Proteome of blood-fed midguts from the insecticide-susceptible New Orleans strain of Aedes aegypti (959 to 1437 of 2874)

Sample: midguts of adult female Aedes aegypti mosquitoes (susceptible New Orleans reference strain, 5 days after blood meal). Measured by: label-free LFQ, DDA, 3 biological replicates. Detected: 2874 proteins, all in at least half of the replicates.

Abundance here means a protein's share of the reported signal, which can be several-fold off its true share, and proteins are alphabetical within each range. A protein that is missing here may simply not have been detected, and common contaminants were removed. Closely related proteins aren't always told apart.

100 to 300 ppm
Gene name	Accession	Description
110673991	Q17GP3	vesicle-fusing ATPase
110674007	Q171F3	Uncharacterized protein
110681281	Q17IE6	Uncharacterized protein
23687450	J9HGY8	Uncharacterized protein
5563713	Q17E60	Uncharacterized protein
5564228	Q0IFU5	Iron-binding zinc finger CDGSH type domain-containing protein
5564541	Q17D69	Uncharacterized protein
5565230	Q17C74	Elongin-C
5565612	Q1HR29	Gamma-interferon inducible lysosomal thiol reductase-like protein
5565702	Q16F10	Uncharacterized protein
5566267	Q17NC9	EF-hand domain-containing protein
5566474	Q17A43	Uncharacterized protein
5567537	Q177F9	Mitochondrial import inner membrane translocase subunit TIM50
5568016	Q176A9	RRM domain-containing protein
5568190	Q175L0	Ribosome maturation protein SBDS
5568403	Q174Q3	Uncharacterized protein
5568453	Q174K3	Uncharacterized protein
5568708	Q173P6	NADH dehydrogenase [ubiquinone] 1 beta subcomplex subunit 3
5569556	Q170Y4	Uncharacterized protein
5570014	Q17PZ8	Ubiquitin-conjugating enzyme E2-18 kDa
5570017	Q17PZ5	Uncharacterized protein
5570295	Q17EH6	Facilitated trehalose transporter Tret1
5570686	Q16YL3	RNA helicase
5570958	Q16Y15	R3D1-A isoform
5571039	Q16XU2	Uncharacterized protein
5571825	Q17KG9	Uncharacterized protein
5572218	Q16VA4	Short-chain dehydrogenase/reductase 3
5573015	Q17JP2	eIF-4F 25 kDa subunit
5573091	Q16TC4	Uncharacterized protein
5573249	Q1HQW9	Serine/arginine-rich splicing factor 2
5573361	Q1HQZ1	Mitochondrial import inner membrane translocase subunit
5573600	Q17J62	Uncharacterized protein
5574930	Q16PT5	Phosphoacetylglucosamine mutase
5575141	Q17PJ1	Inositol-1-monophosphatase
5575533	Q1HQX1	GDP-mannose pyrophosphorylase A
5575683	Q16NF2	Uncharacterized protein
5577061	Q1HR02	E2 ubiquitin-conjugating enzyme
5577509	Q17G46	Uncharacterized protein
5577908	Q17FQ9	CRAL-TRIO domain-containing protein
5578622	Q17F22	PurE domain-containing protein
5578833	Q1HQR1	NADH dehydrogenase [ubiquinone] 1 alpha subcomplex subunit 11
5579822	Q179R9	Lysosomal Pro-X carboxypeptidase
AAEL000794	Q17N71	Clustered mitochondria protein homolog
AAEL000802	Q17N30	AAEL000802-PA
AAEL003928	Q0IFX6	AAEL003928-PA
AAEL004090	Q17DL6	AAEL004090-PA
AAEL005407	Q17A48	Annexin
AAEL005852	Q178J4	Oxysterol-binding protein
AAEL006115	Q177J8	Eukaryotic translation initiation factor 3 subunit K
AAEL009634	Q16V97	
AAEL010535	Q16SP4	AAEL010535-PA
AAEL011505	Q16PW3	AAEL011505-PA
AaeL_AAEL000143	Q17Q52	omega-amidase
AaeL_AAEL000194	Q17PY3	Phosphatidylinositol 4-kinase alpha
AaeL_AAEL001036	Q17MG4	Elongator complex protein 1
AaeL_AAEL001121	Q17M64	Polypeptide N-acetylgalactosaminyltransferase
AaeL_AAEL001154	Q17M31	AAEL001154-PA
AaeL_AAEL001465	Q1DGR8	Protein-L-isoaspartate O-methyltransferase
AaeL_AAEL001607	Q17KP5	Galactose-1-phosphate uridylyltransferase
AaeL_AAEL001829	Q17K64	Integrin beta
AaeL_AAEL001937	Q17JR3	AAEL001937-PA
AaeL_AAEL002102	Q17J67	AAEL002102-PA
AaeL_AAEL002165	Q17J21	Hydroxypyruvate isomerase
AaeL_AAEL002175	Q17J43	AAEL002175-PA
AaeL_AAEL002683	Q17HF7	Xanthine dehydrogenase
AaeL_AAEL002862	Q17GX3	AAEL002862-PA
AaeL_AAEL002936	Q17GP4	AAEL002936-PA
AaeL_AAEL003071	Q0IG93	AAEL003071-PA
AaeL_AAEL003165	Q17G80	AAEL003165-PA
AaeL_AAEL003365	Q17FK2	oxaloacetate tautomerase
AaeL_AAEL004059	Q17DR0	cystathionine gamma-lyase
AaeL_AAEL004475	Q1HR60	Actin-related protein 2/3 complex subunit 3
AaeL_AAEL004484	Q0IFM9	Heterochromatin protein 1
AaeL_AAEL004490	Q0IFN4	AAEL004490-PA
AaeL_AAEL004580	Q17CH4	Beta-galactosidase
AaeL_AAEL005080	Q17B79	protein-serine/threonine phosphatase
AaeL_AAEL005662	Q179G0	AAEL005662-PA
AaeL_AAEL005760	Q178X0	AAEL005760-PA
AaeL_AAEL005877	Q178H4	
AaeL_AAEL006155	Q177H2	Nicalin
AaeL_AAEL006363	Q176H6	AAEL006363-PA
AaeL_AAEL006733	Q174X5	NADPH:adrenodoxin oxidoreductase, mitochondrial
AaeL_AAEL006754	Q174Y0	AAEL006754-PA
AaeL_AAEL007043	Q173N5	AAEL007043-PA
AaeL_AAEL007586	Q171M2	Nuclear pore complex protein Nup98-Nup96
AaeL_AAEL007826	Q170R4	cGMP-dependent protein kinase
AaeL_AAEL007987	Q0IET8	AAEL007987-PA
AaeL_AAEL008171	Q16ZI1	AAEL008171-PA
AaeL_AAEL008367	Q16Z09	Peptidylprolyl isomerase
AaeL_AAEL008478	Q16YP4	AAEL008478-PA
AaeL_AAEL008802	Q1HRP8	Putative salivary secreted peptide
AaeL_AAEL009100	Q16WT9	Mitochondrial 2-oxodicarboxylate carrier
AaeL_AAEL009134	Q16WQ1	AAEL009134-PA
AaeL_AAEL009330	Q16W62	Carbonic anhydrase
AaeL_AAEL009350	Q16W31	AAEL009350-PA
AaeL_AAEL009413	Q16VX0	AAEL009413-PA
AaeL_AAEL009475	Q16VN4	AAEL009475-PA
AaeL_AAEL009770	Q1HR94	SUMO-conjugating enzyme
AaeL_AAEL009898	Q16UH5	Proteasome subunit alpha type
AaeL_AAEL010389	Q16T49	Carboxylic ester hydrolase
AaeL_AAEL010491	Q16ST4	Peptidylprolyl isomerase
AaeL_AAEL010641	Q16SB9	SUMO-activating enzyme subunit
AaeL_AAEL010661	Q16S90	Phospholipid scramblase
AaeL_AAEL010966	Q16RF6	Ubiquitin carboxyl-terminal hydrolase
AaeL_AAEL011176	Q16QU0	alkaline phosphatase
AaeL_AAEL011500	Q16PW1	
AaeL_AAEL011657	Q16PF9	Importin subunit alpha
AaeL_AAEL011689	Q16PC9	Acyl carrier protein
AaeL_AAEL011813	Q16NY9	ER membrane protein complex subunit 2
AaeL_AAEL012099	Q16N40	Aminopeptidase
AaeL_AAEL012246	Q16MN6	AAEL012246-PA
AaeL_AAEL013005	Q16KG3	AAEL013005-PA
AaeL_AAEL013262	Q16JP0	AAEL013262-PA
AaeL_AAEL013521	Q16IW5	Tryptophan--tRNA ligase, cytoplasmic
AaeL_AAEL013726	Q16IC4	AAEL013726-PA
AaeL_AAEL013845	Q16I00	AAEL013845-PA
AaeL_AAEL014491	Q16G80	Paired amphipathic helix protein Sin3a
AaeL_AAEL014903	Q8WQK7	40S ribosomal protein S24
AaeL_AAEL014915	Q16F31	26S proteasome non-ATPase regulatory subunit 13
AaeL_AAEL016973	J9HGL3	AAEL016973-PA
AaeL_AAEL017113	J9EAK1	H/ACA ribonucleoprotein complex subunit
AaeL_AAEL017147	J9HY95	AAEL017147-PB
GSTO1	J9E9C0	AAEL017085-PA
kh	Q86PM2	Kynurenine 3-monooxygenase
Slif	Q16N01	Cationic amino acid transporter 3
VGA1	Q16927	Vitellogenin-A1

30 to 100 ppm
Gene	Accession	Protein
110680277	Q16PN5	non-specific serine/threonine protein kinase
110681470	Q16NP1	H15 domain-containing protein
110681506	Q17GH2	Large ribosomal subunit protein mL43
23687624	J9HZW5	Transmembrane 9 superfamily member
23687717	J9HZ76	Uncharacterized protein
23687815	J9HS73	Mitochondrial 2-oxoglutarate/malate carrier protein
5563579	Q0C728	Conserved oligomeric Golgi complex subunit 2
5563664	Q0C7C3	Elongin-B
5563984	Q17DX4	Small ribosomal subunit protein bS6m
5564041	Q5Q126	Glucosamine 6-phosphate N-acetyltransferase
5564195	Q16GK8	PAT complex subunit CCDC47
5564504	Q17DA0	Uncharacterized protein
5564550	Q17D61	TRASH domain-containing protein
5564636	Q1HQP4	Eukaryotic translation initiation factor 4C
5564858	Q1HQQ4	Heterochromatin protein 1
5565190	Q16FI0	small monomeric GTPase
5565657	Q17BN4	Uncharacterized protein
5565783	Q1HQH5	Peroxin-19
5566126	Q17AU0	Hydroxymethylglutaryl-CoA synthase
5566514	Q17A03	Alpha-galactosidase
5566520	Q179Z6	Uncharacterized protein
5566652	Q16LZ3	Kinesin light chain
5566976	Q178X5	ATP-dependent RNA helicase
5567160	Q0IFB0	Programmed cell death protein 6
5567262	Q178E1	D-2-hydroxyglutarate dehydrogenase, mitochondrial
5567322	Q177Y5	Citrate transport protein
5567329	Q177Y4	Fatty acid-binding protein, muscle
5567470	Q1HRQ4	Signal peptidase complex subunit 3
5567521	Q177H6	Dynactin subunit 1
5567757	Q17Q71	cyclic pyranopterin monophosphate synthase
5567902	Q176I2	Probable Ufm1-specific protease 2
5568319	Q174X6	AIMP2 thioredoxin-like domain-containing protein
5568468	Q174I7	Ribosome assembly factor mrt4
5568602	Q1HRG4	Probable prefoldin subunit 6
5569026	Q172P3	Phosphatidic acid phosphatase type 2/haloperoxidase domain-containing protein
5569085	Q17LW2	Uncharacterized protein
5569097	Q172K4	Uncharacterized protein
5569118	Q172I1	Protein-serine/threonine kinase
5569143	Q172F5	Uncharacterized protein
5569214	Q172A0	Uncharacterized protein
5569604	Q17LR4	EF-hand domain-containing protein
5569632	Q1HRK0	Vacuolar H+-ATPase V0 sector accessory subunit S1
5569700	Q170P3	small monomeric GTPase
5569864	Q170C1	Uncharacterized protein
5569898	Q0IEU1	NADH dehydrogenase [ubiquinone] 1 beta subcomplex subunit 11, mitochondrial
5570080	Q17LI1	Uncharacterized protein
5570228	Q16ZJ0	Arrestin C-terminal-like domain-containing protein
5570364	Q16ZA0	Uncharacterized protein
5570370	Q16Z99	CRAL-TRIO domain-containing protein
5570663	Q1HQR5	Calcyphosine-like calmodulin domain
5570771	Q16YH0	Uncharacterized protein
5570978	Q16Y03	Uncharacterized protein
5571045	Q16XT2	Uncharacterized protein
5571067	Q16XQ8	CAAX prenyl protease
5571113	Q17KZ3	Uncharacterized protein
5571136	Q16XM2	Uncharacterized protein
5571173	Q1HRJ9	Mitochondrial succinate dehydrogenase cytochrome b subunit
5571267	Q17KV1	Uncharacterized protein
5571317	Q16X80	Uncharacterized protein
5571752	Q16WB0	Microtubule-associated protein Jupiter
5571900	Q16W03	small monomeric GTPase
5572051	Q17PR6	Ubiquinone biosynthesis protein
5572081	Q0IEM7	Uncharacterized protein
5572347	Q16V02	Uncharacterized protein
5572463	Q17K22	Uncharacterized protein
5572595	Q16UG1	RNA helicase
5572992	Q1HQX2	28 kDa heat- and acid-stable phosphoprotein (PDGF-associated protein), putative
5573033	Q16I25	Xylulose kinase
5573170	Q17JH6	Uncharacterized protein
5573312	Q16T29	Uncharacterized protein
5573370	Q16SV8	EF-hand domain-containing protein
5573392	Q17JE1	hydroxymethylglutaryl-CoA lyase
5573790	Q16S36	Translocon Sec61/SecY plug domain-containing protein
5573885	Q16RW0	E2 ubiquitin-conjugating enzyme
5573966	Q0IED9	S1 motif domain-containing protein
5574060	Q16RM7	Protein MIX23
5574167	Q16RE9	ATP-binding cassette sub-family F member 2
5574368	Q16R40	aralkylamine N-acetyltransferase
5574528	Q16QR3	Uncharacterized protein
5574612	Q16QL1	Guanine nucleotide-binding protein-like 3 homolog
5575082	Q16PI0	ribose-5-phosphate isomerase
5575137	Q17PJ5	Uncharacterized protein
5575412	Q16NZ4	Poly [ADP-ribose] polymerase
5575495	Q16NS4	Uncharacterized protein
5575645	Q16NH0	Myosin-2 essential light chain
5575681	Q1HRI5	Mitochondrial NADH dehydrogenase (Ubiquinone) Fe-S protein
5575777	Q17HC4	MIR domain-containing protein
5575820	Q16N44	LRRCT domain-containing protein
5575941	Q1HQP0	Ribosome biogenesis regulatory protein
5575971	Q16MR3	Uncharacterized protein
5576028	Q16ML8	Uncharacterized protein
5576039	Q16MJ9	EF-hand domain-containing protein
5576116	Q17H41	diphthine methyl ester synthase
5576914	Q16KV5	Uncharacterized protein
5576934	Q1HQY2	Vesicle trafficking protein SEC22
5576972	Q0IG96	Uncharacterized protein
5577267	Q16K46	Uncharacterized protein
5577284	Q16K31	Uncharacterized protein
5577327	Q17PC5	GOLD domain-containing protein
5577334	Q17PB8	MMS19 nucleotide excision repair protein
5577561	Q0IE87	Uncharacterized protein
5577974	Q16PR0	Proteasomal ubiquitin receptor ADRM1 homolog
5578101	Q1HRP4	Signal peptidase complex subunit 2
5578276	Q17F70	Uncharacterized protein
5578318	Q16IJ8	HMG box domain-containing protein
5579061	Q16HK0	Uncharacterized protein
5579658	Q17E26	Small-subunit processome Utp12 domain-containing protein
5579854	Q178J5	SRP54-type proteins GTP-binding domain-containing protein
5579927	Q174T4	Uncharacterized protein
5580153	Q16Q50	Uncharacterized protein
AAEL000331	Q17PI0	Elongation factor Ts, mitochondrial
AAEL000417	Q17P96	AAEL000417-PA
AAEL001501	Q17L24	Anamorsin homolog
AAEL002340	Q17IJ7	AAEL002340-PA
AAEL005041	Q17BB0	Ribosome biogenesis protein WDR12 homolog
AAEL005043	Q17B98	AAEL005043-PA
AAEL006007	Q177W0	Kazal-type trypsin inhibitor
AAEL006251	Q176V0	Ubiquitin-fold modifier 1
AAEL006389	Q176E8	AAEL006389-PA
AAEL008107	Q0IES4	AAEL008107-PA
AAEL009088	Q16WV9	AAEL009088-PA
AAEL009310	Q16W80	AAEL009310-PA
AAEL009382	Q16W06	Bifunctional lysine-specific demethylase and histidyl-hydroxylase NO66
AAEL010684	Q16S69	Trehalose 6-phosphate phosphatase
AAEL012165	Q16MV7	AAEL012165-PA
AAEL012584	Q0IEA2	DNA topoisomerase 2
AAEL013386	Q16JB7	Vacuolar protein sorting-associated protein 35
AAEL013828	Q16I17	Methylthioribose-1-phosphate isomerase
AAEL801143	Q16W53	AAEL009337-PB
AaeL_AAEL000204	Q17PV9	AAEL000204-PA
AaeL_AAEL000276	Q17PN7	DDB1- and CUL4-associated factor 1
AaeL_AAEL000310	Q17PI6	AAEL000310-PA
AaeL_AAEL000505	Q17P56	AAEL000505-PA
AaeL_AAEL000549	Q17NY8	AAEL000549-PA
AaeL_AAEL000568	Q17NV4	26S proteasome non-ATPase regulatory subunit 4
AaeL_AAEL000701	Q17NG2	Large ribosomal subunit protein uL4m
AaeL_AAEL000791	Q17N73	AAEL000791-PA
AaeL_AAEL000804	Q17N49	AAEL000804-PA
AaeL_AAEL000918	Q17MV7	Carboxylic ester hydrolase
AaeL_AAEL001030	Q17MG9	S-formylglutathione hydrolase
AaeL_AAEL001037	Q17ME6	Putative rRNA methyltransferase
AaeL_AAEL001069	Q17MD0	Protein deacetylase HDAC6
AaeL_AAEL001158	Q17M22	Fructose-1,6-bisphosphatase isozyme 2
AaeL_AAEL001166	Q17M29	Dynein axonemal assembly factor 1 homolog
AaeL_AAEL001251	Q17LT2	AAEL001251-PA
AaeL_AAEL001280	Q17LQ2	Small ribosomal subunit protein uS15m
AaeL_AAEL001385	Q17LG2	IST1 homolog
AaeL_AAEL001434	Q17L99	Coronin
AaeL_AAEL001496	Q17L48	Transcription elongation factor
AaeL_AAEL001603	Q17KN9	AAEL001603-PA
AaeL_AAEL001703	Q17KF7	AAEL001703-PA
AaeL_AAEL001733	Q1HRH4	Vacuolar protein sorting-associated protein 29
AaeL_AAEL001742	Q17KC1	AAEL001742-PA
AaeL_AAEL001797	Q17K60	ATP-dependent Clp protease proteolytic subunit
AaeL_AAEL001851	Q17JZ9	AAEL001851-PA
AaeL_AAEL001917	Q17JQ6	Ribosome biogenesis protein BRX1 homolog
AaeL_AAEL001930	Q17JS5	PRA1 family protein
AaeL_AAEL001965	Q17JL7	AAEL001965-PA
AaeL_AAEL002016	Q17JG7	AAEL002016-PA
AaeL_AAEL002023	Q17JL4	AAEL002023-PA
AaeL_AAEL002061	Q17JE6	Cation-transporting ATPase
AaeL_AAEL002083	Q17JB5	RNA helicase
AaeL_AAEL002280	Q17IP0	AAEL002280-PA
AaeL_AAEL002304	Q1HQH0	Delta-aminolevulinic acid dehydratase
AaeL_AAEL002336	Q17IJ6	AAEL002336-PA
AaeL_AAEL002488	Q17I24	ATP-dependent RNA helicase
AaeL_AAEL002526	Q17I05	MICOS complex subunit MIC10
AaeL_AAEL002620	Q17HS9	Peptide-methionine (R)-S-oxide reductase
AaeL_AAEL002654	Q17HK0	AAEL002654-PA
AaeL_AAEL002678	Q17HI9	Ras suppressor protein 1
AaeL_AAEL002691	Q17HF8	AAEL002691-PB
AaeL_AAEL002783	Q17H25	Large ribosomal subunit protein mL37
AaeL_AAEL002818	Q17H60	Splicing factor U2AF subunit
AaeL_AAEL002832	Q1HQE4	40S ribosomal protein S26
AaeL_AAEL002856	Q17GW1	AAEL002856-PA
AaeL_AAEL002898	Q17GS3	4a-hydroxytetrahydrobiopterin dehydratase
AaeL_AAEL002901	Q17GT3	AAEL002901-PA
AaeL_AAEL003006	Q17GH7	pseudouridine 5'-phosphatase
AaeL_AAEL003136	Q17G95	Copper transport protein ATOX1
AaeL_AAEL003179	Q17G76	type I protein arginine methyltransferase
AaeL_AAEL003246	Q17G09	deoxyribose-phosphate aldolase
AaeL_AAEL003313	Q17FS6	Alkaline phosphatase
AaeL_AAEL003424	Q17FG0	AAEL003424-PA
AaeL_AAEL003459	Q17FB5	AAEL003459-PA
AaeL_AAEL003569	Q17F54	AAEL003569-PA
AaeL_AAEL003671	Q17EV9	AAEL003671-PA
AaeL_AAEL003743	Q0IFY3	V-type proton ATPase subunit a
AaeL_AAEL003758	Q0IG11	Sorting nexin
AaeL_AAEL003801	Q17EJ6	Small ribosomal subunit protein uS5m
AaeL_AAEL003953	Q17E44	MAP/microtubule affinity-regulating kinase 3
AaeL_AAEL004025	Q17DW2	AAEL004025-PA
AaeL_AAEL004221	Q17DG0	Glycogen [starch] synthase
AaeL_AAEL004291	Q17D78	Translin
AaeL_AAEL004427	Q17CV4	Prefoldin subunit 3
AaeL_AAEL004454	Q17CP7	AAEL004454-PA
AaeL_AAEL004496	Q0IFN0	Amino acid transporter
AaeL_AAEL004509	Q0IFP1	Kynurenine formamidase
AaeL_AAEL004620	Q17CA9	Sorting nexin-3
AaeL_AAEL004676	Q17C54	(S)-2-hydroxy-acid oxidase
AaeL_AAEL004680	Q17C53	AAEL004680-PA
AaeL_AAEL004733	Q1HQQ2	26S proteasome regulatory complex subunit RPN11
AaeL_AAEL004743	Q17BY0	ABC-type glutathione-S-conjugate transporter
AaeL_AAEL004835	Q0IFI2	AAEL004835-PA
AaeL_AAEL004931	J9HI66	Beta-hexosaminidase
AaeL_AAEL004936	Q17BK6	AAEL004936-PA
AaeL_AAEL004938	Q17BM0	AAEL004938-PA
AaeL_AAEL005045	Q17B96	ABC-type glutathione-S-conjugate transporter
AaeL_AAEL005092	Q17B42	Glycylpeptide N-tetradecanoyltransferase
AaeL_AAEL005114	Q16ED0	AAEL005114-PA
AaeL_AAEL005174	Q17AU7	AAEL005174-PA
AaeL_AAEL005203	Q17AU4	Queuosine 5'-phosphate N-glycosylase/hydrolase
AaeL_AAEL005277	Q17AL0	AAEL005277-PA
AaeL_AAEL005408	Q17A50	Annexin
AaeL_AAEL005463	Q179X5	AAEL005463-PA
AaeL_AAEL005638	Q0IFE6	AAEL005638-PA
AaeL_AAEL005655	Q179F0	AAEL005655-PB
AaeL_AAEL005772	Q1HRL7	Odorant-binding protein 22
AaeL_AAEL005822	Q178R3	AAEL005822-PA
AaeL_AAEL005833	Q178N4	AAEL005833-PA
AaeL_AAEL005884	Q178I4	AAEL005884-PA
AaeL_AAEL006048	Q177Q9	AAEL006048-PA
AaeL_AAEL006096	Q177K9	AAEL006096-PA
AaeL_AAEL006224	Q176Z2	AAEL006224-PA
AaeL_AAEL006303	Q176Q6	AAEL006303-PA
AaeL_AAEL006364	Q176F9	N-acetyl-D-glucosamine kinase
AaeL_AAEL006386	Q176E9	Large ribosomal subunit protein mL39
AaeL_AAEL006441	Q176C3	Proteasome subunit beta type
AaeL_AAEL006483	Q175Y3	AAEL006483-PA
AaeL_AAEL006519	Q0IF41	AAEL006519-PA
AaeL_AAEL006591	Q175P2	Rab3 GTPase-activating protein catalytic subunit
AaeL_AAEL006685	Q175F3	Guanine nucleotide-binding protein subunit gamma
AaeL_AAEL007174	Q173D1	Tripeptidyl-peptidase 2
AaeL_AAEL007717	Q0IEX8	AAEL007717-PA
AaeL_AAEL007854	Q170N2	Protein pelota homolog
AaeL_AAEL007858	Q170N9	AAEL007858-PA
AaeL_AAEL007891	Q170H4	AAEL007891-PB
AaeL_AAEL007926	Q170F9	Carboxypeptidase
AaeL_AAEL007928	Q170G6	Eukaryotic translation initiation factor 4 gamma 2
AaeL_AAEL008163	Q16ZL8	Aminopeptidase
AaeL_AAEL008379	Q1L0R1	Mitogen-activated protein kinase
AaeL_AAEL008412	Q16KX3	Mitochondrial import inner membrane translocase subunit TIM44
AaeL_AAEL008454	Q16YR3	Isochorismatase domain-containing protein 1
AaeL_AAEL008613	Q16YA2	AAEL008613-PA
AaeL_AAEL008706	Q16XZ7	AAEL008706-PA
AaeL_AAEL008857	Q16XJ3	AAEL008857-PA
AaeL_AAEL009188	Q16WL2	AAEL009188-PA
AaeL_AAEL009225	Q16WG4	Ribosome-recycling factor, mitochondrial
AaeL_AAEL009232	Q16WF9	Long-chain-fatty-acid--CoA ligase
AaeL_AAEL009244	Q16WF7	AAEL009244-PA
AaeL_AAEL009402	Q16VX5	non-specific serine/threonine protein kinase
AaeL_AAEL009507	Q0IEL8	Glucose-6-phosphate 1-dehydrogenase
AaeL_AAEL009520	Q16VL8	AAEL009520-PA
AaeL_AAEL009524	Q16VL4	alpha-glucosidase
AaeL_AAEL009636	Q16V91	AAEL009636-PA
AaeL_AAEL009829	Q16UQ1	Signal recognition particle receptor subunit beta
AaeL_AAEL009859	Q16UL5	Nucleolar GTP-binding protein 1
AaeL_AAEL009911	Q16UF6	Peptidyl-prolyl cis-trans isomerase
AaeL_AAEL010018	Q16U47	AAEL010018-PA
AaeL_AAEL010042	Q16U28	Small ribosomal subunit protein mS39
AaeL_AAEL010051	Q16U20	AAEL010051-PA
AaeL_AAEL010366	Q16T58	UDP-glucuronosyltransferase
AaeL_AAEL010441	Q16SZ0	AAEL010441-PA
AaeL_AAEL010496	Q16ST6	ubiquitinyl hydrolase 1
AaeL_AAEL010525	Q16SQ7	AAEL010525-PA
AaeL_AAEL010668	Q16S95	AAEL010668-PA
AaeL_AAEL010731	Q16S18	AAEL010731-PA
AaeL_AAEL010781	Q16S00	DNA-(apurinic or apyrimidinic site) lyase
AaeL_AAEL010899	Q16RP2	AAEL010899-PA
AaeL_AAEL010938	Q16RI9	AAEL010938-PA
AaeL_AAEL010991	Q16RD8	long-chain-fatty-acid--CoA ligase
AaeL_AAEL011158	J9HZJ7	AAEL011158-PB
AaeL_AAEL011216	Q16QP8	Phosphatidylinositol-4,5-bisphosphate 4-phosphatase
AaeL_AAEL011282	Q16QI0	AAEL011282-PA
AaeL_AAEL011343	Q16QB3	AAEL011343-PA
AaeL_AAEL011379	Q1HQL9	5-demethoxyubiquinone hydroxylase, mitochondrial
AaeL_AAEL011478	Q16PZ7	Dynein light chain
AaeL_AAEL011542	Q16PS5	Metalloendopeptidase
AaeL_AAEL011682	Q16PB8	Nuclear pore protein
AaeL_AAEL011703	Q16PA6	NAD kinase 2, mitochondrial
AaeL_AAEL011751	Q16P60	AAEL011751-PA
AaeL_AAEL011814	Q16NZ6	AAEL011814-PA
AaeL_AAEL011876	Q16NS9	FACT complex subunit
AaeL_AAEL011925	Q16NN5	Small ribosomal subunit protein mS31
AaeL_AAEL012007	Q16NE4	AAEL012007-PA
AaeL_AAEL012014	Q16ND1	L-lactate dehydrogenase
AaeL_AAEL012086	Q16N51	AAEL012086-PA
AaeL_AAEL012111	Q16N11	AAEL012111-PA
AaeL_AAEL012262	Q16ML7	AAEL012262-PC
AaeL_AAEL012272	Q16MK5	Peptidylprolyl isomerase
AaeL_AAEL012366	Q16SG8	AAEL012366-PA
AaeL_AAEL012409	Q16M65	pantothenate kinase
AaeL_AAEL012421	Q16HX2	AAEL012421-PA
AaeL_AAEL012505	Q16LV5	AAEL012505-PA
AaeL_AAEL012507	Q16LV2	AAEL012507-PA
AaeL_AAEL012616	Q16LL0	NAD(P) transhydrogenase, mitochondrial
AaeL_AAEL012658	Q16LF9	AAEL012658-PA
AaeL_AAEL012701	Q16LB5	AAEL012701-PA
AaeL_AAEL012704	Q16LC3	AAEL012704-PA
AaeL_AAEL012826	Q16KY9	Replication protein A subunit
AaeL_AAEL012863	Q16KV1	AAEL012863-PA
AaeL_AAEL012880	Q16KT4	AAEL012880-PA
AaeL_AAEL013020	Q16KF3	AAEL013020-PA
AaeL_AAEL013076	Q16K92	Signal recognition particle subunit SRP54
AaeL_AAEL013132	Q16K24	AAEL013132-PB
AaeL_AAEL013290	Q16JK7	Transmembrane protein 192
AaeL_AAEL013652	Q16II2	AAEL013652-PA
AaeL_AAEL013800	Q16I44	AAEL013800-PA
AaeL_AAEL013844	Q16I06	AAEL013844-PA
AaeL_AAEL013863	Q16HY5	AAEL013863-PA
AaeL_AAEL013875	Q16HX6	Tetraspanin
AaeL_AAEL013888	Q16HV8	AAEL013888-PA
AaeL_AAEL013939	Q16HR0	Mitogen-activated protein kinase
AaeL_AAEL014042	Q16HF3	Serine/threonine-protein phosphatase 2A 55 kDa regulatory subunit B
AaeL_AAEL014220	Q16GY5	AAEL014220-PA
AaeL_AAEL014265	Q16GT8	AAEL014265-PA
AaeL_AAEL014396	Q16GF7	Protein farnesyltransferase/geranylgeranyltransferase type-1 subunit alpha
AaeL_AAEL014730	Q16FK4	AAEL014730-PA
AaeL_AAEL014871	Q16F77	methenyltetrahydrofolate cyclohydrolase
AaeL_AAEL014891	Q16LY7	AAEL014891-PA
AaeL_AAEL014899	J9I050	(3R)-3-hydroxyacyl-CoA dehydrogenase
AaeL_AAEL014961	Q16EZ3	GDP-mannose 4,6 dehydratase
AaeL_AAEL014965	Q16EY8	AAEL014965-PA
AaeL_AAEL015038	Q16ET0	Palmitoyl-protein thioesterase 1
AaeL_AAEL015076	Q16EP2	AAEL015076-PA
AaeL_AAEL016982	J9E8W5	AAEL016982-PA
AaeL_AAEL016988	J9HEV1	AAEL016988-PA
AaeL_AAEL017061	J9HJJ8	AAEL017061-PA
AaeL_AAEL017134	J9HI79	AAEL017134-PA
AaeL_AAEL017223	J9E9B6	AAEL017223-PA
AaeL_AAEL017508	J9EB97	AAEL017508-PA
AaeL_AAEL017512	J9HEW9	Beta-glucuronidase
CCD72_AEDAE	Q1HRV4	Translation machinery-associated protein 7 homolog
CECB	Q17DH4	AAEL004223-PA
Ciao1	Q17GR9	Probable cytosolic iron-sulfur protein assembly protein Ciao1
coq6	Q0IFQ5	Ubiquinone biosynthesis monooxygenase COQ6, mitochondrial
CTL6	Q17GC2	AAEL003119-PA
CYP9J19	Q174S8	AAEL006810-PA
CYP9J9	Q174T1	AAEL006793-PA
D7	P18153	Long form salivary protein D7L1
DCTN2-p50	Q1HQF2	Dynactin subunit 2
EIF6	Q17EW3	Eukaryotic translation initiation factor 6
GALE5	Q17EC8	Galectin
GSTE6	Q170C7	glutathione transferase
J9HTV2	J9HTV2	Casein kinase II subunit beta
lig	Q16VD3	Protein lingerer
mt:ND1	B0FWD8	NADH-ubiquinone oxidoreductase chain 1
pont	Q0IFL2	RuvB-like helicase 1
rept	Q16TA2	RuvB-like helicase 2
SCRBQ3	Q16VV1	AAEL009432-PA
STAT1	Q16V47	Signal transducer and activator of transcription
TPX5	Q16WZ9	AAEL009051-PA
UAP	Q6GW02	
UGP	Q58I82	UTP--glucose-1-phosphate uridylyltransferase